Title: Escherichia coli yfbS Uncharacterized transporter YfbS [P0AFU2]

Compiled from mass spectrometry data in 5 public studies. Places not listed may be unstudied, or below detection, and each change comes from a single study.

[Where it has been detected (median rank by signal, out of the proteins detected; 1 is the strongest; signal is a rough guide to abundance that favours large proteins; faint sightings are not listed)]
cultured cells | #1500 of 2200 (2 studies, 1500 to 1600)

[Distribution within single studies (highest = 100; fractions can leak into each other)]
fractions of cultured cells: membrane vesicles, gradient fraction 4 100, membrane vesicles, gradient fraction 3 88, membrane vesicles, gradient fraction 5 83, membrane vesicles, gradient fraction 6 58, down to membrane vesicles 27
fractions of cultured cells: Tris/Triton X-100-soluble fraction 100

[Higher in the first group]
nitroxoline-resistant mutant M1 vs wild type — Escherichia coli ATCC 25922 grown to early stationary phase in Mueller-Hinton broth — 2-fold (n=4)

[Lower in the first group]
aerobic vs anaerobic growth, wild type — uropathogenic Escherichia coli CFT073 cells grown in MOPS glucose minimal medium — 3.1-fold (n=3)

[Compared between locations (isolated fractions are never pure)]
Tris/Triton X-100-soluble fraction vs Tris-soluble fraction — Escherichia coli K-12 MG1655 cells grown in LB to early stationary phase — quantified only in Triton-soluble (n=3)